# RPL17A Large ribosomal subunit protein uL22A in Saccharomyces cerevisiae

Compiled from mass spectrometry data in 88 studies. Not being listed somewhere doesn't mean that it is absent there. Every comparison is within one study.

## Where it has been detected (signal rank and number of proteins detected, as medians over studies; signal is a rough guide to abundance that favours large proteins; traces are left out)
* cultured cells | #110 of 2500 (66 studies, middle half 61 to 250)
* colonies | #230 of 2500 (1 study)

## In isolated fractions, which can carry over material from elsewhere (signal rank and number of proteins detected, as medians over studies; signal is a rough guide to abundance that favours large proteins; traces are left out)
* cultured cells, size-exclusion fraction 6 (high molecular weight) | #16 of 580 (1 study)
* cultured cells, size-exclusion fraction 5 (high molecular weight) | #18 of 610 (1 study)
* cultured cells, ribosomes | #52 of 1900 (1 study)
* cultured cells, soluble fraction | #66 of 2000 (4 studies, 43 to 110)
* cultured cells, insoluble fraction | #75 of 1700 (2 studies, 31 to 120)
* cultured cells, monosome fraction F1 | #88 of 1000 (1 study)
* cultured cells, nucleus | #170 of 3400 (1 study)
* cultured cells, mitochondria | #160 of 3000 (3 studies, 110 to 360)
* cultured cells, pellet fraction (high molecular weight complexes) | #95 of 830 (1 study)
* cultured cells, chromatin | #230 of 4300 (2 studies, 140 to 320)
* cultured cells, polysome fraction F4 | #140 of 810 (1 study)
* cultured cells, vacuolar membrane | #280 of 2600 (1 study)
* cultured cells, polysome fraction F3 | #180 of 840 (1 study)
* cultured cells, vacuoles | #240 of 1600 (2 studies, 160 to 330)

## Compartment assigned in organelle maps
* ribosome | yeast cells

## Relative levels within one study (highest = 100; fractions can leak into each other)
* fractions of cultured cells: 100 kDa filter retentate 100, 50 kDa filter retentate 1, 30 kDa filter retentate 1

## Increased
* 12 °C vs 30 °C, in Saccharomyces cerevisiae bioethanol strain Ethanol Red grown in anaerobic glucose-limited chemostats: 2.5-fold (n=3)
* 0.45 mM H2O2 (15 min) vs untreated, monosome fraction, in sucrose gradient fractions of formaldehyde-crosslinked cytoplasmic extracts from Saccharomyces cerevisiae BY4741 cells: 5.1-fold (n=4)
* 10 mM 3-AT (15 min) vs untreated, monosome fraction, in sucrose gradient fractions of formaldehyde-crosslinked cytoplasmic extracts from Saccharomyces cerevisiae BY4741 cells: 4.3-fold (n=4)
* 2 h recovery vs YPE growth, wild type, in Saccharomyces cerevisiae cells: 1.6-fold (n=3)

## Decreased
* nitrogen limitation (C/N 50) vs carbon limitation, in Saccharomyces cerevisiae chemostat cultures at dilution rate 0.2 per hour: 1.8-fold (n=2)
* replicatively aged vs young cells, both in normal 2% dextrose, in whole-cell extracts of Saccharomyces cerevisiae cells sorted by replicative age: 3.2-fold (n=3)
* 42 °C for 60 min vs 25 °C, Hsf1-depleted Msn2/4-deleted cells, in Saccharomyces cerevisiae cells: 2.6-fold (n=3)
* Hsf1 depletion with Msn2/Msn4 deletion vs wild type, at 37 °C for 60 min, in Saccharomyces cerevisiae cells: 1.7-fold (n=3)

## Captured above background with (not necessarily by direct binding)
* Nhp2-myc pull-down vs control pull-down, in anti-myc immunoprecipitates from Saccharomyces cerevisiae cells: 3.9-fold (n=3)
* Myc-tagged wild-type Stm1 pull-down vs control pull-down, in anti-Myc pull-downs from Saccharomyces cerevisiae cells: 31-fold (n=3)
* Myc-tagged N-terminal deletion Stm1 pull-down vs control pull-down, in anti-Myc pull-downs from Saccharomyces cerevisiae cells: 22-fold (n=3)
* Stm1 pull-down vs GFP control pull-down, in anti-c-Myc pull-downs from Saccharomyces cerevisiae cells treated with cycloheximide: 20-fold (n=3)
* Stm1 deltaIDR pull-down vs GFP control pull-down, in anti-c-Myc pull-downs from Saccharomyces cerevisiae cells treated with cycloheximide: 16-fold (n=3)
* Prp43-TAP pull-down vs untagged control pull-down, in TAP pull-downs from Saccharomyces cerevisiae BY4741 cells grown in YPD: 11-fold (n=4)

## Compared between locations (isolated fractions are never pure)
* pellet vs supernatant fraction, unstressed, in high-speed sedimentation fractions of cross-linked lysate of Saccharomyces cerevisiae cells expressing Myc-tagged Tpk3: 1.9-fold lower (n=3)

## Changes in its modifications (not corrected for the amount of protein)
* S65 phosphorylation (P05740): starvation vs exponential growth, in Saccharomyces cerevisiae BY4741 cells: 3.7-fold lower (n=2)